## Argk1 (Arginine kinase 1), Drosophila melanogaster [P48610]

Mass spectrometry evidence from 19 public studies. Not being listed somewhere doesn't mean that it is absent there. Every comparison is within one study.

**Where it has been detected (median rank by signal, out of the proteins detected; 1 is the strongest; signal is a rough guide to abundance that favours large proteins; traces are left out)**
• prepupa	rank 3 of 6900 (1 study)
• larva	rank 7 of 5100 (2 studies, 1 to 13)
• head	rank 10 of 4600 (4 studies, 7 to 210)
• testis	rank 18 of 5700 (1 study)
• flight muscle	rank 13 of 2200 (1 study)
• whole body	rank 23 of 2500 (4 studies, 10 to 30)
• midgut	rank 32 of 1900 (2 studies, 11 to 53)
• preblastoderm embryo extract	rank 120 of 2500 (1 study)
• embryo	rank 220 of 1600 (1 study)
• S2R+ cells	rank 940 of 4200 (1 study)

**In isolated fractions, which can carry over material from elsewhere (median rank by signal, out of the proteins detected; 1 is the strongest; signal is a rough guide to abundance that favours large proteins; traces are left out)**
• L2-4 cells, cytoplasm	rank 34 of 3300 (1 study)
• ovarian somatic cells, chromatin	rank 22 of 690 (1 study)
• L2-4 cells, membranes	rank 69 of 3900 (1 study)
• L2-4 cells, soluble nuclear extract	rank 110 of 3800 (1 study)
• L2-4 cells, chromatin	rank 150 of 3400 (1 study)

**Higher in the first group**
• P. entomophila infection (16 h) vs uninfected [dissected guts of adult male Drosophila melanogaster]: 1.6× (n=5)

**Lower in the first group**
• Piwi knockdown vs EGFP control knockdown [chromatin-enriched fraction of Drosophila ovarian somatic cells (OSCs)]: 4.1× (n=3)